== POLR2I – DNA-directed RNA polymerase II subunit RPB9, Homo sapiens (entries 1 to 205 of 410) ==

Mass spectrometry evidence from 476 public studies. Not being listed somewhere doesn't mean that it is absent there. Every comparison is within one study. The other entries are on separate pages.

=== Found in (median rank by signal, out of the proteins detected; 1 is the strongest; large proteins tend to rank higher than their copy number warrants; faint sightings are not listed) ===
- blastocyst	no. 860 of 5800 (1 study)
- BeWo b30 cells	no. 970 of 4000 (1 study)
- hESC-derived organoids	no. 1300 of 7200 (1 study)
- germinal vesicle oocytes	no. 1200 of 6000 (1 study)
- SK-BR-3 cells	no. 1100 of 4500 (2 studies, 1100 to 1200)
- neurons	no. 1300 of 5800 (1 study)
- OPM-2 cells	no. 1600 of 8100 (1 study)
- HL-60 cells	no. 1400 of 5400 (3 studies, 1400 to 3800)
- double-positive cells	no. 1500 of 5800 (1 study)
- IMR-90 cells	no. 1700 of 7500 (1 study)
- Flp-In 293 cells	no. 1800 of 7700 (1 study)
- H1299 cells	no. 1800 of 7300 (3 studies, 1800 to 4100)
- vertebra bone marrow	no. 1600 of 5400 (1 study)
- VL-17A cells	no. 1700 of 6100 (1 study)
- HMC3 cells	no. 2000 of 8100 (2 studies, 1900 to 2100)
- 2-cell embryo	no. 1800 of 6100 (1 study)
- pancreatic cancer cells	no. 1900 of 7000 (2 studies, 1800 to 2000)
- neutrophils	no. 1600 of 5000 (1 study)
- teratoma	no. 1400 of 3400 (1 study)
- HPAC cells	no. 1800 of 6100 (1 study)
- AMO-1 cells	no. 1700 of 5300 (1 study)
- DLD-1 cells	no. 2200 of 8900 (3 studies, 1600 to 4700)
- colon cancer cells	no. 1900 of 6100 (1 study)
- LP-1 cells	no. 2100 of 8100 (1 study)
- leukemic stem/progenitor cells	no. 2100 of 7800 (1 study)
- motor cortex	no. 1400 of 3000 (1 study)
- OV231 cells	no. 2100 of 7200 (1 study)
- telencephalic organoids	no. 2000 of 5900 (1 study)
- QBI-293 cells	no. 2200 of 7000 (1 study)
- HSC-6 cells	no. 1500 of 3200 (1 study)
- thymus	no. 1400 of 3100 (1 study)
- bone marrow plasma cells	no. 1700 of 3900 (1 study)
- neural progenitor cells	no. 2300 of 7300 (3 studies, 1200 to 3700)
- A2780 cells	no. 2300 of 7300 (3 studies, 1000 to 5400)
- HUVEC-CS cells	no. 2000 of 5900 (1 study)
- H1792 cells	no. 1400 of 2900 (1 study)
- bone marrow mesenchymal progenitor cells	no. 1600 of 3500 (1 study)
- induced pluripotent stem cells	no. 2400 of 7800 (13 studies, middle half 2000 to 2500)
- ChiPS4 cells	no. 1700 of 3900 (1 study)
- mobilized peripheral blood CD34+ cells	no. 2500 of 8300 (1 study)
- SK-N-BE(2)-C cells	no. 1900 of 4700 (1 study)
- A549 cells (Homo sapiens with Severe acute respiratory syndrome coronavirus 2)	no. 2000 of 5500 (2 studies, 1600 to 2400)
- skin fibroblasts	no. 2200 of 6400 (2 studies, 1900 to 2500)
- pelvis bone marrow	no. 2000 of 5500 (1 study)
- RCC4 cells	no. 2200 of 6300 (1 study)
- aortic endothelial cells	no. 2600 of 8600 (1 study)
- embryonic stem cells	no. 2600 of 8100 (4 studies, 2300 to 5800)
- MelJuSo cells	no. 2400 of 6700 (1 study)
- memory T cells	no. 2200 of 5500 (1 study)
- lymphoma cell lines	no. 2800 of 9100 (1 study)
- EBC-1 cells	no. 2100 of 5000 (2 studies, 1300 to 2900)
- BEAS-2B cells	no. 1500 of 2600 (1 study)
- ReN-derived astrocytes	no. 1400 of 2300 (1 study)
- melanoma cells	no. 2600 of 7400 (1 study)
- HK-2 cells	no. 2000 of 4600 (2 studies, 1600 to 2400)
- CD4+ T cells	no. 2600 of 7700 (2 studies, 2400 to 2900)
- brain endothelial cells	no. 2800 of 8500 (1 study)
- OV81.2 cells	no. 2600 of 7200 (1 study)
- induced regulatory T cells	no. 1800 of 3500 (1 study)
- SCC-25 cells	no. 1700 of 3300 (1 study)
- prostate cancer cells	no. 2800 of 8400 (2 studies, 2000 to 3600)
- Huh7 xenograft tumor (Homo sapiens with Mus musculus)	no. 2000 of 4400 (1 study)
- skin organoid epidermis	no. 2600 of 7100 (1 study)
- H460 cells	no. 2200 of 4800 (2 studies, 1700 to 2700)
- endothelial colony forming cells	no. 2900 of 8300 (1 study)
- umbilical vein endothelial cells	no. 2500 of 6500 (1 study)
- cardiac endothelial cells	no. 2900 of 8400 (1 study)
- liver endothelial cells	no. 2900 of 8400 (1 study)
- monocytes	no. 2000 of 3900 (1 study)
- HEK293 cells	no. 2600 of 6900 (30 studies, middle half 2100 to 3900)
- kidney endothelial cells	no. 2900 of 8500 (1 study)
- lung endothelial cells	no. 2900 of 8500 (1 study)
- iPSC-derived cardiomyocytes	no. 2500 of 6400 (4 studies, 1200 to 3200)
- naive T cells	no. 2400 of 5400 (1 study)
- iPS cells	no. 2100 of 4300 (3 studies, 2000 to 3000)
- SK-OV-3 cells	no. 1700 of 2800 (2 studies, 1200 to 2300)
- A549-ACE2 cells (Homo sapiens with Severe acute respiratory syndrome-related coronavirus)	no. 2500 of 5700 (1 study)
- Merkel cell carcinoma xenograft tumor (Homo sapiens with Mus musculus)	no. 3400 of 11000 (1 study)
- MD55A3 cells	no. 2900 of 7700 (1 study)
- BLM cells	no. 2900 of 7700 (1 study)
- HEK293 Flp-In cells	no. 3000 of 8400 (1 study)
- SK-MEL-239 cells	no. 2300 of 4700 (1 study)
- kidney organoids	no. 2000 of 3500 (1 study)
- SNU-423 cells	no. 2700 of 6600 (1 study)
- A549-ACE2 cells	no. 2400 of 5400 (2 studies, 2300 to 2500)
- EOL-1 cells	no. 2500 of 5900 (1 study)
- acute myeloid leukemia cells	no. 2200 of 4300 (1 study)
- medulloblastoma	no. 2800 of 7200 (1 study)
- UM-UC-3 cells	no. 2400 of 5200 (1 study)
- OVCAR-3 cells	no. 3100 of 8700 (2 studies, 2000 to 4300)
- OCI-AML3 cells	no. 2200 of 4300 (3 studies, 1900 to 3000)
- blood outgrowth endothelial cells	no. 3100 of 8300 (1 study)
- Ramos cells	no. 2800 of 6600 (3 studies, 1900 to 3100)
- A549-ACE2 cells (Homo sapiens with Severe acute respiratory syndrome coronavirus 2)	no. 2500 of 5400 (2 studies, 2400 to 2700)
- Panc-1 cells	no. 2700 of 6200 (6 studies, 1500 to 3200)
- HAP1 cells	no. 2900 of 7100 (7 studies, 1900 to 4300)
- HEK293T cells	no. 2600 of 5800 (26 studies, middle half 1900 to 3000)
- iPSC-derived macrophages	no. 3300 of 9100 (1 study)
- activated CD4+ T cells	no. 2000 of 3400 (1 study)
- HPB-ALL cells	no. 2000 of 3200 (1 study)
- RPE1 cells	no. 2500 of 5100 (2 studies, 1300 to 3700)
- fibroblasts	no. 2700 of 6200 (2 studies, 2200 to 3200)
- lentoid bodies	no. 3300 of 8700 (1 study)
- HMy2.C1R cells	no. 3100 of 7700 (1 study)
- NCI-H23 cells	no. 2800 of 6100 (2 studies, 2300 to 3200)
- iPSC-derived neuronal cells	no. 3100 of 7600 (1 study)
- SNU-C5 cells (Homo sapiens with Escherichia coli)	no. 3400 of 9100 (1 study)
- MCF-7 cells	no. 3000 of 7000 (10 studies, middle half 2300 to 3500)
- cerebellum	no. 2100 of 3300 (1 study)
- CCRF-CEM cells	no. 2200 of 3600 (1 study)
- KARPAS-45 cells	no. 2100 of 3400 (1 study)
- PLB-985 cells	no. 2800 of 5900 (1 study)
- UT-7 cells	no. 2800 of 5900 (1 study)
- peripheral blood leukocytes	no. 2300 of 4100 (1 study)
- OCI-AML2 cells	no. 2700 of 5200 (2 studies, 2600 to 2700)
- ALL-SIL cells	no. 2100 of 3300 (1 study)
- skin	no. 2400 of 4300 (2 studies, 1500 to 3400)
- Huh7 cells	no. 3200 of 7600 (7 studies, 2500 to 4400)
- MOLT-4 cells	no. 2800 of 5600 (2 studies, 2500 to 3000)
- KG-1a cells	no. 2900 of 6000 (1 study)
- A549 cells (Homo sapiens with Human adenovirus C serotype 5)	no. 2800 of 5600 (1 study)
- JeKo-1 cells	no. 2800 of 5500 (1 study)
- HCT116 cells	no. 3000 of 6300 (19 studies, middle half 2400 to 3600)
- mesenchymal stem cells	no. 3100 of 6900 (2 studies, 2700 to 3500)
- P12-ICHIKAWA cells	no. 2200 of 3300 (1 study)
- SNU-C5 cells	no. 3400 of 8000 (1 study)
- H1975 cells	no. 2100 of 3000 (1 study)
- MM.1S cells	no. 2900 of 5900 (5 studies, 1700 to 5200)
- colorectal tumor	no. 3400 of 8000 (2 studies, 2900 to 3900)
- Hep3B2.1-7 cells	no. 3100 of 6600 (1 study)
- MIA PaCa-2 cells	no. 3000 of 6100 (5 studies, 1900 to 3800)
- LOUCY cells	no. 2300 of 3600 (1 study)
- MM6 cells	no. 2900 of 5900 (1 study)
- NT2-D1 cells	no. 2700 of 4800 (1 study)
- SUP-T1 cells	no. 2100 of 3100 (1 study)
- HT-1080 cells	no. 3500 of 8200 (3 studies, 3400 to 3900)
- H9 embryonic stem cells	no. 2600 of 4600 (1 study)
- RPTEC/TERT1 cells	no. 2400 of 4000 (1 study)
- RH36 cells	no. 2500 of 4300 (1 study)
- SK-MEL-147 cells	no. 3500 of 8000 (1 study)
- MV4-11 cells	no. 3000 of 6000 (5 studies, 1900 to 3500)
- NCI-H660 cells	no. 3800 of 9500 (1 study)
- 143B cells	no. 2600 of 4500 (1 study)
- THP-1 cells	no. 3100 of 6100 (7 studies, 1600 to 4800)
- choroid plexus organoids	no. 3100 of 6300 (1 study)
- articular chondrocytes	no. 3300 of 7200 (1 study)
- NCI-H292 cells	no. 3000 of 6000 (1 study)
- Caki-1 cells	no. 2300 of 3400 (1 study)
- SeAx cells	no. 2300 of 3500 (1 study)
- PEO1 cells	no. 3100 of 6300 (1 study)
- U937 cells	no. 2900 of 5400 (6 studies, 1400 to 4600)
- SW620 cells	no. 3000 of 5700 (2 studies, 2400 to 3600)
- iPSC-derived midbrain dopaminergic neurons	no. 3300 of 6800 (2 studies, 2400 to 4100)
- SUM159PT cells	no. 3100 of 6000 (2 studies, 1600 to 4500)
- MDA-MB-231 cells	no. 2600 of 4400 (8 studies, middle half 2300 to 3200)
- induced neurons	no. 3700 of 8700 (2 studies, 3600 to 3800)
- hTERT RPE-1 cells	no. 3300 of 7100 (3 studies, 2200 to 4900)
- Jurkat cells	no. 3300 of 6800 (11 studies, middle half 1900 to 4100)
- HSB-2 cells	no. 2300 of 3300 (1 study)
- SK-N-SH cells	no. 2300 of 3300 (1 study)
- CD34+ hematopoietic stem/progenitor cells	no. 3300 of 7000 (1 study)
- peripheral blood mononuclear cells	no. 3100 of 5900 (2 studies, 2700 to 3400)
- pancreatic cancer cell lines	no. 2400 of 3500 (1 study)
- RD cells	no. 3500 of 7700 (2 studies, 2500 to 4500)
- BT-474 cells	no. 3600 of 8000 (2 studies, 2800 to 4400)
- U-87 MG cells	no. 3400 of 7400 (3 studies, 1900 to 4100)
- A549 cells	no. 3300 of 6800 (16 studies, middle half 2500 to 3500)
- PeTa cells	no. 2400 of 3700 (1 study)
- white matter	no. 3400 of 6900 (1 study)
- PEER cells	no. 2400 of 3400 (1 study)
- HBEC3-KT cells	no. 2800 of 4600 (1 study)
- KMS-34 cells	no. 2800 of 4700 (1 study)
- HEL92.1.7 cells	no. 3100 of 5800 (1 study)
- WaGa cells (Homo sapiens with Merkel cell polyomavirus)	no. 2600 of 4200 (1 study)
- RS4;11 cells	no. 3100 of 5800 (1 study)
- OCI-AML5 cells	no. 3100 of 5900 (1 study)
- skull bone marrow	no. 2700 of 4300 (1 study)
- PL-21 cells	no. 3100 of 5700 (1 study)
- K562 cells	no. 3300 of 6400 (12 studies, middle half 2600 to 4300)
- LPS141 cells	no. 3700 of 8200 (1 study)
- KG-1 cells	no. 3200 of 6000 (1 study)
- induced hepatocytes	no. 3200 of 5900 (1 study)
- Mono-Mac-6 cells	no. 3200 of 6000 (1 study)
- LNCaP cells	no. 3400 of 6600 (3 studies, 3200 to 3500)
- NB4 cells	no. 3200 of 6000 (1 study)
- A1847 cells	no. 2800 of 4400 (1 study)
- Panc 10.05 cells	no. 3100 of 5500 (1 study)
- pancreatic neuroendocrine neoplasm	no. 3500 of 7000 (1 study)
- cervical squamous cell carcinoma cells	no. 3400 of 6300 (1 study)
- SIG-M5 cells	no. 3300 of 5800 (1 study)
- low-grade serous ovarian carcinoma cell lines	no. 3200 of 5500 (1 study)
- lung adenocarcinoma cells	no. 3600 of 7100 (2 studies, 1300 to 5900)
- H4 cells	no. 3100 of 5100 (1 study)
- 22Rv1 cells	no. 3200 of 5500 (4 studies, 2000 to 3400)
- gastric cancer cell lines	no. 3700 of 7500 (1 study)
- colon organoids	no. 3700 of 7500 (1 study)
- MEG-01 cells	no. 3700 of 7300 (2 studies, 2400 to 5000)
- SKM-1 cells	no. 3400 of 6000 (1 study)
- dermal fibroblasts	no. 3300 of 5800 (4 studies, 2400 to 3500)
- cancer cell lines	no. 3600 of 6900 (2 studies, 3400 to 3900)
- ML-2 cells	no. 3300 of 5800 (1 study)
- AsPC-1 cells	no. 3600 of 6700 (1 study)
- A549-hACE2 cells (Homo sapiens with Severe acute respiratory syndrome coronavirus 2)	no. 3600 of 6700 (1 study)
- U251 cells	no. 3600 of 6600 (2 studies, 3400 to 3800)
- Kasumi-1 cells	no. 3200 of 5200 (2 studies, 3100 to 3200)